## LMNB1 (Lamin-B1) in Gallus gallus [P14731]

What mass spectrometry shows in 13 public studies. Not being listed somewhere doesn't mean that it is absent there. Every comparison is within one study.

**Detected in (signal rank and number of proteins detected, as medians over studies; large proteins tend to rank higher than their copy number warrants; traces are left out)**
bursa of Fabricius (Gallus gallus with Reticuloendotheliosis virus) | no. 69 of 5600 (1 study)
chondrogenic micromass culture | no. 240 of 5900 (1 study)
brain | no. 450 of 6300 (1 study)
DT40 cells | no. 470 of 5100 (2 studies, 460 to 480)
embryonic fibroblasts | no. 530 of 2300 (1 study)
DF-1 cells (Gallus gallus with Infectious bursal disease virus) | no. 600 of 2900 (1 study)
egg tooth | no. 490 of 1400 (1 study)
upper beak epithelium | no. 530 of 1500 (1 study)
DF-1 cells | no. 730 of 2800 (1 study)
skeletal muscle | no. 470 of 1000 (1 study)
liver | no. 1100 of 5300 (1 study)
midbrain | no. 1500 of 5800 (1 study)

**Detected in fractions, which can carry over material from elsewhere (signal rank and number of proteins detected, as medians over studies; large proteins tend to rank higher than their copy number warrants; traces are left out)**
DT40 cells, chromatin | no. 69 of 4200 (1 study)
cultured cells, chromosome scaffold | no. 86 of 300 (1 study)

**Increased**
day 15 vs day 1 of chondrogenic culture [chondrogenic micromass cultures from chicken embryonic limb bud chondroprogenitor cells]: 2.1x (n=3)

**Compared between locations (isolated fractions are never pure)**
migrasomes (collagen) vs cell body [Gallus gallus embryo cells]: 3.9x lower (n=3)
migrasomes (trypsin) vs cell body [Gallus gallus embryo cells]: 3.5x lower (n=2)